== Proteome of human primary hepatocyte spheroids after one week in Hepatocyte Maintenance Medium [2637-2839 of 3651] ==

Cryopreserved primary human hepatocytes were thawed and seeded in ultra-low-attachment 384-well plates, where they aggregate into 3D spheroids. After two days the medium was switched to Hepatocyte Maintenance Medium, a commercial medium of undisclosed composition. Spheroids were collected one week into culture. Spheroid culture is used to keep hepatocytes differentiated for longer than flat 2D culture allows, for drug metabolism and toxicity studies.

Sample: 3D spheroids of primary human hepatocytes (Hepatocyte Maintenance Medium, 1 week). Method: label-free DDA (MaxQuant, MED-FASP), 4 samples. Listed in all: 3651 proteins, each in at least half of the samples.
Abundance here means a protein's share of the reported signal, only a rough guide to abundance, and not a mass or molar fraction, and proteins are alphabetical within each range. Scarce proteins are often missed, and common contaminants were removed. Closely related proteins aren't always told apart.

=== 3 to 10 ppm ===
AARSD1
ABCD1
ADPRS
AKAP12
AMFR
ANXA13
ANXA9
AP3M1
APOA4
AQP11
ARFIP1
ARPC1B
ATP6V0D1
B3GAT3
BOP1
C8B
CAB39
CAD
CAP2
CARM1
CASK
CASP8
CAV1
CCDC124
CCS
CD276
CD2AP
CD63
CD82
CDS2
CHMP6
CNNM3
COTL1
COX15
CPD
CSK
CSTF2
CUL2
CUL4B
DCPS
DDI2
DDO
DERA
DERL1
DHX30
DIS3
DNASE2
DRG2
DTX3L
DTYMK
EFEMP1
EHBP1
EHD3
ELP1
ERC1
EXOC4
EXOSC6
FBLL1
FKBP9
FMR1
GIGYF2
GLTPD2
GLYATL1
GM2A
GOLPH3
GPC1
GPLD1
GPX2
GUK1
H1-4/H1-3
H2AZ2
H7C417 – CRAL-TRIO domain-containing protein
HAX1
HMBS
HPN
IFIT2
IGF2
INTS1
ITPRID2
JPT1
LAMC1
LAMTOR4
LIN7C
LLGL2
LSM14A
LSM4
LSM8
LYRM1
MAP4K4
ME2
METAP1
METAP2
MFGE8
MPP1
MRPL18
MRPL23
MRPL4
MRPL44
MRPL45
MRPS7
MSRB2
MX1
MYO7A
NADSYN1
NAGA
NCK1
NCKAP1
NCSTN
NDUFAF2
NDUFAF4
NDUFAF7
NEK9
NELFCD
NOC2L
NOC3L
NPTN
NT5E
NUB1
NUMB
NUP160
OMA1
PAFAH2
PARL
PARP12
PCYT1A/PCYT1B
PDCD4
PELO
PELP1
PEX3
PIP4K2C
PLD3
POLR2H
PPP1CB
PPP2CA
PRPF31
PRPF40A
PSME4
PTPN23
PTTG1IP
QPCTL
RAB35
RABAC1
RABGGTB
RAD50
RALA
RHOG
RMND1
RNPS1
ROMO1
RPA3
RPL7L1
RRAGC/RRAGD
RWDD1
SF3A2
SH3GL1
SLC12A7
SLC13A5
SLC31A1
SLC35E1
SLC3A2
SLC66A2
SLTM
SMU1
SNX4
SRD5A1
SRRM1
STAM2
STXBP2
SULT1A2
SUPT5H
SUPV3L1
SURF1
TBC1D8B
TBCD
TEX264
TGOLN2
THBS4
TIMM17B
TM9SF1
TMEM222
TMEM254
TMEM63A
TNS2
TOM1L1
TOR1AIP1
TOR1B
TP53I3
TP53RK
TPD52L1
TRNT1
UBAP2L
UBE2H
UTRN
VBP1
VPS33A
VPS33B
VPS35L
VPS36
VPS51
WDR77
XPNPEP2
YIPF4
ZFR